PA14_22480 – 3-phosphoglycerate kinase in Pseudomonas aeruginosa

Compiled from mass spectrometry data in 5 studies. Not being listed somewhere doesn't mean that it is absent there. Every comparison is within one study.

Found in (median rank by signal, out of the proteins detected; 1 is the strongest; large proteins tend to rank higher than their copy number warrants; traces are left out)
pellicle biofilm  #840 of 1800 (1 study)
cultured cells  #1500 of 2600 (4 studies, 1200 to 1800)

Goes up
6 h vs 1 h of growth — Pseudomonas aeruginosa PA14 liquid cultures — 4.9× (n=4)

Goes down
nutrient-replete growth vs 48 h nitrogen starvation — Pseudomonas aeruginosa UCBPP-PA14 cells in MOPS minimal medium — 2.8× (n=4)